# Mus musculus Rp1 Oxygen-regulated protein 1 [P56716]

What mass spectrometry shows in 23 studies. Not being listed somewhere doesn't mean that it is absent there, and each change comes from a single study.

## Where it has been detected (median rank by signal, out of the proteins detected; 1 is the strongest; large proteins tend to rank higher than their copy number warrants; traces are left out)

• retina — rank 1500 of 4500 (8 studies, middle half 890 to 2800)
• cortical GFP-negative cells — rank 1700 of 4700 (1 study)
• tenocytes — rank 2900 of 6200 (1 study)
• alveolar type 2 cells — rank 2200 of 3700 (1 study)
• neural retina — rank 3000 of 6200 (2 studies, 2500 to 3600)
• Neuro-2a cells — rank 3300 of 5200 (2 studies, 2100 to 4600)
• lung — rank 5100 of 9100 (3 studies, 2600 to 6200)

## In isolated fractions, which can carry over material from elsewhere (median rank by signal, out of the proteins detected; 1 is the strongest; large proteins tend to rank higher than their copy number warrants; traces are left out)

• retina photoreceptor segments, photoreceptor segments — rank 480 of 3000 (1 study)

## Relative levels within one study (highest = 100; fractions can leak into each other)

• sciatic nerve 100

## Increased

• B cells purified from lymph nodes of adult C57BL/6 mice | anti-CD40 + IL-4 (40 h) vs naive | quantified only in CD40 + IL-4 (n=3)
• B cells purified from lymph nodes of adult C57BL/6 mice | anti-IgM + anti-CD40 + IL-4 (40 h) vs naive | quantified only in IgM + CD40 + IL-4 (n=3)
• B cells purified from lymph nodes of adult C57BL/6 mice | anti-IgM + IL-4 (40 h) vs naive | quantified only in IgM + IL-4 (n=3)

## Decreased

• naive CD4+ T cells purified from spleens of mice | 24 h activation with anti-CD3/CD28 vs resting, young mice | 2.9× (n=3)
• subcutaneous white adipose tissue of male C57BL/6J mice | cold (5 °C) vs thermoneutral (30 °C), 3 weeks | 2.5× (n=5)

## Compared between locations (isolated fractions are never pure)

• Mus musculus | GFP-positive interneurons vs GFP-negative cells, both sham | 2× lower (n=6)
• Mus musculus | outer nuclear layer vs photoreceptor segments, in control mice | 3.7× lower (n=6)